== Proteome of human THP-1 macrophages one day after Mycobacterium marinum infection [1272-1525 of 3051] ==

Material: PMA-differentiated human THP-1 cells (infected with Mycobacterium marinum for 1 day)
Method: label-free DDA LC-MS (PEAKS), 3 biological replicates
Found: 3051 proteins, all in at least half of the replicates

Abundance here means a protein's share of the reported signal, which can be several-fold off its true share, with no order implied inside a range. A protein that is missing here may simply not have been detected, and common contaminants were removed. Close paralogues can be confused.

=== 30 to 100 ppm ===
ATP-binding cassette sub-family F member 1 (ABCF1) [Q8NE71]
Abl interactor 1 (ABI1) [Q8IZP0]
Complex I assembly factor ACAD9, mitochondrial (ACAD9) [Q9H845]
Acetyl-CoA acetyltransferase, cytosolic (ACAT2) [Q9BWD1]
Golgi resident protein GCP60 (ACBD3) [Q9H3P7]
Disintegrin and metalloproteinase domain-containing protein 10 (ADAM10) [O14672]
Adenylosuccinate synthetase isozyme 2 (ADSS2) [P30520]
Mitochondrial inner membrane m-AAA protease component AFG3L2 (AFG3L2) [Q9Y4W6]
S-adenosylhomocysteine hydrolase-like protein 1 (AHCYL1) [O43865]
Aldehyde dehydrogenase, mitochondrial (ALDH2) [P05091]
Rabankyrin-5 (ANKFY1) [Q9P2R3]
AP-1 complex subunit mu-1 (AP1M1) [Q9BXS5]
Adipocyte plasma membrane-associated protein (APMAP) [Q9HDC9]
ADP-ribosylation factor GTPase-activating protein 2 (ARFGAP2) [Q8N6H7]
Rho GTPase-activating protein 18 (ARHGAP18) [Q8N392]
Rho GTPase-activating protein 4 (ARHGAP4) [P98171]
Acid ceramidase (ASAH1) [Q13510]
Ubiquitin-like-conjugating enzyme ATG3 (ATG3) [Q9NT62]
Ubiquitin-like modifier-activating enzyme ATG7 (ATG7) [O95352]
V-type proton ATPase subunit G 1 (ATP6V1G1) [O75348]
BAG family molecular chaperone regulator 3 (BAG3) [O95817]
Apoptosis regulator BAX (BAX) [Q07812]
Branched-chain-amino-acid aminotransferase, cytosolic (BCAT1) [P54687]
BRI3-binding protein (BRI3BP) [Q8WY22]
BRO1 domain-containing protein BROX (BROX) [Q5VW32]
Bone marrow stromal antigen 2 (BST2) [Q10589]
Tyrosine-protein kinase BTK (BTK) [Q06187]
Calcium-regulated heat-stable protein 1 (CARHSP1) [Q9Y2V2]
Caspase-3 (CASP3) [P42574]
Caspase-4 (CASP4) [P49662]
Core-binding factor subunit beta (CBFB) [Q13951]
ADP-ribosyl cyclase/cyclic ADP-ribose hydrolase 1 (CD38) [P28907]
Macrosialin (CD68) [P34810]
CUGBP Elav-like family member 2 (CELF2) [O95319]
Centrosomal protein of 170 kDa (CEP170) [Q5SW79]
Putative coiled-coil-helix-coiled-coil-helix domain-containing protein CHCHD2P9, mitochondrial (CHCHD2P9) [Q5T1J5]
Chromatin target of PRMT1 protein (CHTOP) [Q9Y3Y2]
ATP-dependent Clp protease proteolytic subunit, mitochondrial (CLPP) [Q16740]
Lipid scramblase CLPTM1L (CLPTM1L) [Q96KA5]
Clathrin light chain B (CLTB) [P09497]
COP9 signalosome complex subunit 3 (COPS3) [Q9UNS2]
Cytochrome c oxidase copper chaperone (COX17) [Q14061]
Cytochrome c oxidase subunit 6C (COX6C) [P09669]
Serine/threonine-protein phosphatase CPPED1 (CPPED1) [Q9BRF8]
Cartilage-associated protein (CRTAP) [O75718]
Casein kinase II subunit alpha (CSNK2A1) [P68400]
Casein kinase II subunit beta (CSNK2B) [P67870]
Cysteine and glycine-rich protein 1 (CSRP1) [P21291]
C-terminal-binding protein 1 (CTBP1) [Q13363]
Cullin-2 (CUL2) [Q13617]
C-X-C motif chemokine 10 (CXCL10) [P02778]
CXXC motif containing zinc binding protein (CZIB) [Q9NWV4]
Disabled homolog 2 (DAB2) [P98082]
DDRGK domain-containing protein 1 (DDRGK1) [Q96HY6]
Differentially expressed in FDCP 6 homolog (DEF6) [Q9H4E7]
DnaJ homolog subfamily C member 5 (DNAJC5) [Q9H3Z4]
DnaJ homolog subfamily C member 7 (DNAJC7) [Q99615]
Aspartyl aminopeptidase (DNPEP) [Q9ULA0]
Dolichol-phosphate mannosyltransferase subunit 1 (DPM1) [O60762]
Cytoplasmic dynein 1 intermediate chain 2 (DYNC1I2) [Q13409]
Dynein light chain roadblock-type 1 (DYNLRB1) [Q9NP97]
Ethylmalonyl-CoA decarboxylase (ECHDC1) [Q9NTX5]
Enoyl-CoA delta isomerase 1, mitochondrial (ECI1) [P42126]
EH domain-containing protein 1 (EHD1) [Q9H4M9]
Eukaryotic translation initiation factor 1A, X-chromosomal (EIF1AX) [P47813]
Eukaryotic initiation factor 4A-II (EIF4A2) [Q14240]
Transcription and mRNA export factor ENY2 (ENY2) [Q9NPA8]
Protein EVI2B (EVI2B) [P34910]
Constitutive coactivator of PPAR-gamma-like protein 1 (FAM120A) [Q9NZB2]
Fatty acyl-CoA reductase 2 (FAR2) [Q96K12]
FH1/FH2 domain-containing protein 1 (FHOD1) [Q9Y613]
Peptidyl-prolyl cis-trans isomerase FKBP4 (FKBP4) [Q02790]
Galactose mutarotase (GALM) [Q96C23]
GTPase-activating protein and VPS9 domain-containing protein 1 (GAPVD1) [Q14C86]
Glutamine amidotransferase-like class 1 domain-containing protein 3, mitochondrial (GATD3) [P0DPI2]
Lysosomal acid glucosylceramidase (GBA1) [P04062]
Glia maturation factor beta (GMFB) [P60983]
Golgi phosphoprotein 3 (GOLPH3) [Q9H4A6]
Golgi reassembly-stacking protein 2 (GORASP2) [Q9H8Y8]
Glycerol-3-phosphate dehydrogenase, mitochondrial (GPD2) [P43304]
Eukaryotic peptide chain release factor GTP-binding subunit ERF3A (GSPT1) [P15170]
Eukaryotic peptide chain release factor GTP-binding subunit ERF3B (GSPT2) [Q8IYD1]
Hydroxyacylglutathione hydrolase, mitochondrial (HAGH) [Q16775]
Histone acetyltransferase type B catalytic subunit (HAT1) [O14929]
Hepatoma-derived growth factor-related protein 2 (HDGFL2) [Q7Z4V5]
Beta-hexosaminidase subunit alpha (HEXA) [P06865]
Heterogeneous nuclear ribonucleoprotein L-like (HNRNPLL) [Q8WVV9]
Heparan sulfate 2-O-sulfotransferase 1 (HS2ST1) [Q7LGA3]
Estradiol 17-beta-dehydrogenase 11 (HSD17B11) [Q8NBQ5]
Insulin-like growth factor 2 mRNA-binding protein 2 (IGF2BP2) [Q9Y6M1]
Ras GTPase-activating-like protein IQGAP2 (IQGAP2) [Q13576]
IST1 homolog (IST1) [P53990]
Integrin alpha-X (ITGAX) [P20702]
Inosine triphosphate pyrophosphatase (ITPA) [Q9BY32]
Isovaleryl-CoA dehydrogenase, mitochondrial (IVD) [P26440]
Voltage-gated potassium channel subunit beta-2 (KCNAB2) [Q13303]
Serine beta-lactamase-like protein LACTB, mitochondrial (LACTB) [P83111]
Ragulator complex protein LAMTOR5 (LAMTOR5) [O43504]
LEM domain-containing protein 2 (LEMD2) [Q8NC56]
LIM and senescent cell antigen-like-containing domain protein 1 (LIMS1) [P48059]
Volume-regulated anion channel subunit LRRC8C (LRRC8C) [Q8TDW0]
U6 snRNA-associated Sm-like protein LSm6 (LSM6) [P62312]
U6 snRNA-associated Sm-like protein LSm7 (LSM7) [Q9UK45]
Cation-dependent mannose-6-phosphate receptor (M6PR) [P20645]
Dual specificity mitogen-activated protein kinase kinase 1 (MAP2K1) [Q02750]
Serine/threonine-protein kinase MARK2 (MARK2) [Q7KZI7]
DNA replication licensing factor MCM6 (MCM6) [Q14566]
Malignant T-cell-amplified sequence 1 (MCTS1) [Q9ULC4]
Microsomal glutathione S-transferase 1 (MGST1) [P10620]
Helicase MOV-10 (MOV10) [Q9HCE1]
Mitochondrial peptide methionine sulfoxide reductase (MSRA) [Q9UJ68]
N-alpha-acetyltransferase 10 (NAA10) [P41227]
Alpha-N-acetylgalactosaminidase (NAGA) [P17050]
Nuclear cap-binding protein subunit 1 (NCBP1) [Q09161]
Nicastrin (NCSTN) [Q92542]
Cytochrome c oxidase subunit NDUFA4 (NDUFA4) [O00483]
NADH dehydrogenase [ubiquinone] 1 alpha subcomplex subunit 9, mitochondrial (NDUFA9) [Q16795]
NADH-ubiquinone oxidoreductase 75 kDa subunit, mitochondrial (NDUFS1) [P28331]
NADH dehydrogenase [ubiquinone] flavoprotein 1, mitochondrial (NDUFV1) [P49821]
Nuclear factor NF-kappa-B p100 subunit (NFKB2) [Q00653]
Omega-amidase NIT2 (NIT2) [Q9NQR4]
Nucleolar protein 56 (NOP56) [O00567]
NAD(P)H dehydrogenase [quinone] 1 (NQO1) [P15559]
28S rRNA (cytosine-C(5))-methyltransferase (NSUN5) [Q96P11]
NudC domain-containing protein 1 (NUDCD1) [Q96RS6]
Bis(5'-nucleosyl)-tetraphosphatase [asymmetrical] (NUDT2) [P50583]
Protein numb homolog (NUMB) [P49757]
Nuclear pore membrane glycoprotein 210 (NUP210) [Q8TEM1]
Nuclear pore complex protein Nup93 (NUP93) [Q8N1F7]
Ornithine aminotransferase, mitochondrial (OAT) [P04181]
UDP-N-acetylglucosamine--peptide N-acetylglucosaminyltransferase 110 kDa subunit (OGT) [O15294]
Dynamin-like GTPase OPA1, mitochondrial (OPA1) [O60313]
Oxysterol-binding protein 1 (OSBP) [P22059]
Oxysterol-binding protein-related protein 8 (OSBPL8) [Q9BZF1]
Platelet-activating factor acetylhydrolase IB subunit beta (PAFAH1B1) [P43034]
Protein mono-ADP-ribosyltransferase PARP9 (PARP9) [Q8IXQ6]
Gamma-parvin (PARVG) [Q9HBI0]
Pericentriolar material 1 protein (PCM1) [Q15154]
PEST proteolytic signal-containing nuclear protein (PCNP) [Q8WW12]
Programmed cell death protein 5 (PDCD5) [O14737]
Sister chromatid cohesion protein PDS5 homolog A (PDS5A) [Q29RF7]
Peroxisomal biogenesis factor 19 (PEX19) [P40855]
Serine/threonine-protein phosphatase PGAM5, mitochondrial (PGAM5) [Q96HS1]
Phosphatidylinositol 4-kinase type 2-alpha (PI4K2A) [Q9BTU6]
Phosphatidylinositol-binding clathrin assembly protein (PICALM) [Q13492]
Peptidyl-prolyl cis-trans isomerase NIMA-interacting 1 (PIN1) [Q13526]
Phosphatidylinositol 5-phosphate 4-kinase type-2 alpha (PIP4K2A) [P48426]
Presequence protease, mitochondrial (PITRM1) [Q5JRX3]
Pyridoxal phosphate homeostasis protein (PLPBP) [O94903]
Phospholipid scramblase 1 (PLSCR1) [O15162]
Plexin-B2 (PLXNB2) [O15031]
Mitochondrial-processing peptidase subunit beta (PMPCB) [O75439]
Pyridoxine-5'-phosphate oxidase (PNPO) [Q9NVS9]
Ribonucleases P/MRP protein subunit POP1 (POP1) [Q99575]
Peptidyl-prolyl cis-trans isomerase D (PPID) [Q08752]
Protein phosphatase 1 regulatory subunit 7 (PPP1R7) [Q15435]
Protein phosphatase 3 catalytic subunit alpha (PPP3CA) [Q08209]
Protein kinase C delta type (PRKCD) [Q05655]
U4/U6 small nuclear ribonucleoprotein Prp3 (PRPF3) [O43395]
U4/U6 small nuclear ribonucleoprotein Prp4 (PRPF4) [O43172]
Pre-mRNA-processing factor 40 homolog A (PRPF40A) [O75400]
Protein PRRC2A (PRRC2A) [P48634]
Proteasome subunit beta type-6 (PSMB6) [P28072]
Polypyrimidine tract-binding protein 3 (PTBP3) [O95758]
Tyrosine-protein phosphatase non-receptor type 7 (PTPN7) [P35236]
Transcriptional regulator protein Pur-beta (PURB) [Q96QR8]
Partner of Y14 and mago (PYM1) [Q9BRP8]
Nicotinate-nucleotide pyrophosphorylase [carboxylating] (QPRT) [Q15274]
Ras-related protein Rab-21 (RAB21) [Q9UL25]
Ras-related protein Rab-31 (RAB31) [Q13636]
Ras-related protein Rab-8B (RAB8B) [Q92930]
Geranylgeranyl transferase type-2 subunit alpha (RABGGTA) [Q92696]
Ras-related protein Ral-A (RALA) [P11233]
RNA-binding protein 12 (RBM12) [Q9NTZ6]
Radixin (RDX) [P35241]
Raftlin (RFTN1) [Q14699]
RNA-binding protein with serine-rich domain 1 (RNPS1) [Q15287]
Protein XRP2 (RP2) [O75695]
Replication protein A 32 kDa subunit (RPA2) [P15927]
Replication protein A 14 kDa subunit (RPA3) [P35244]
Regulation of nuclear pre-mRNA domain-containing protein 1B (RPRD1B) [Q9NQG5]
RNA 3'-terminal phosphate cyclase (RTCA) [O00442]
Sorting and assembly machinery component 50 homolog (SAMM50) [Q9Y512]
U4/U6.U5 tri-snRNP-associated protein 1 (SART1) [O43290]
Saccharopine dehydrogenase-like oxidoreductase (SCCPDH) [Q8NBX0]
Scinderin (SCIN) [Q9Y6U3]
Succinate dehydrogenase [ubiquinone] iron-sulfur subunit, mitochondrial (SDHB) [P21912]
Protein SEC13 homolog (SEC13) [P55735]
Septin-11 (SEPTIN11) [Q9NVA2]
Splicing factor 3B subunit 4 (SF3B4) [Q15427]
Splicing factor 3B subunit 5 (SF3B5) [Q9BWJ5]
SHC-transforming protein 1 (SHC1) [P29353]
Monocarboxylate transporter 1 (SLC16A1) [P53985]
Sialin (SLC17A5) [Q9NRA2]
Neutral amino acid transporter A (SLC1A4) [P43007]
WD40 repeat-containing protein SMU1 (SMU1) [Q2TAY7]
U1 small nuclear ribonucleoprotein A (SNRPA) [P09012]
Small nuclear ribonucleoprotein-associated proteins B and B' (SNRPB) [P14678]
Small nuclear ribonucleoprotein F (SNRPF) [P62306]
Small nuclear ribonucleoprotein G (SNRPG) [P62308]
Sorting nexin-5 (SNX5) [Q9Y5X3]
Protein SON (SON) [P18583]
Nuclear autoantigen Sp-100 (SP100) [P23497]
Sp110 nuclear body protein (SP110) [Q9HB58]
Signal peptidase complex subunit 3 (SPCS3) [P61009]
Squalene monooxygenase (SQLE) [Q14534]
SLIT-ROBO Rho GTPase-activating protein 2 (SRGAP2) [O75044]
Serine/arginine-rich splicing factor 2 (SRSF2) [Q01130]
Signal transducer and activator of transcription 2 (STAT2) [P52630]
Stromal interaction molecule 1 (STIM1) [Q13586]
Syntaxin-4 (STX4) [Q12846]
Syntaxin-7 (STX7) [O15400]
Succinate--CoA ligase [ADP-forming] subunit beta, mitochondrial (SUCLA2) [Q9P2R7]
Threonine--tRNA ligase, mitochondrial (TARS2) [Q9BW92]
V-type proton ATPase 116 kDa subunit a 3 (TCIRG1) [Q13488]
Protein TFG (TFG) [Q92734]
Nucleolysin TIAR (TIAL1) [Q01085]
Mitochondrial import inner membrane translocase subunit Tim13 (TIMM13) [Q9Y5L4]
Mitochondrial import inner membrane translocase subunit TIM44 (TIMM44) [O43615]
Mitochondrial import inner membrane translocase subunit TIM50 (TIMM50) [Q3ZCQ8]
Transmembrane emp24 domain-containing protein 2 (TMED2) [Q15363]
Transmembrane emp24 domain-containing protein 4 (TMED4) [Q7Z7H5]
Transmembrane emp24 domain-containing protein 7 (TMED7) [Q9Y3B3]
Putative divalent cation/proton antiporter TMEM165 (TMEM165) [Q9HC07]
Protein disulfide-isomerase TMX3 (TMX3) [Q96JJ7]
Mitochondrial import receptor subunit TOM20 homolog (TOMM20) [Q15388]
Mitochondrial import receptor subunit TOM34 (TOMM34) [Q15785]
Mitochondrial import receptor subunit TOM40 homolog (TOMM40) [O96008]
Transformer-2 protein homolog beta (TRA2B) [P62995]
Trafficking protein particle complex subunit 3 (TRAPPC3) [O43617]
E3 ubiquitin-protein ligase TRIP12 (TRIP12) [Q14669]
tRNA methyltransferase 10 homolog C (TRMT10C) [Q7L0Y3]
Tubulin gamma-1 chain (TUBG1) [P23258]
Thioredoxin, mitochondrial (TXN2) [Q99757]
U2 snRNP-associated SURP motif-containing protein (U2SURP) [O15042]
NEDD8-activating enzyme E1 catalytic subunit (UBA3) [Q8TBC4]
Ubiquitin-like modifier-activating enzyme 5 (UBA5) [Q9GZZ9]
Ubiquitin-like modifier-activating enzyme 7 (UBA7) [P41226]
Ubiquitin-conjugating enzyme E2 D3 (UBE2D3) [P61077]
NEDD8-conjugating enzyme Ubc12 (UBE2M) [P61081]
Ubiquilin-1 (UBQLN1) [Q9UMX0]
Nucleolar transcription factor 1 (UBTF) [P17480]
E3 UFM1-protein ligase 1 (UFL1) [O94874]
Uridine 5'-monophosphate synthase (UMPS) [P11172]
Ubl carboxyl-terminal hydrolase 18 (USP18) [Q9UMW8]
Protein VAC14 homolog (VAC14) [Q08AM6]
Guanine nucleotide exchange factor VAV3 (VAV3) [Q9UKW4]
Deubiquitinating protein VCPIP1 (VCPIP1) [Q96JH7]
Vacuolar protein-sorting-associated protein 25 (VPS25) [Q9BRG1]
Vacuolar protein sorting-associated protein 4B (VPS4B) [O75351]
Actin nucleation-promoting factor WAS (WAS) [P42768]
WD repeat- and FYVE domain-containing protein 4 (WDFY4) [Q6ZS81]
Serine/threonine-protein kinase WNK1 (WNK1) [Q9H4A3]
BUB3-interacting and GLEBS motif-containing protein ZNF207 (ZNF207) [O43670]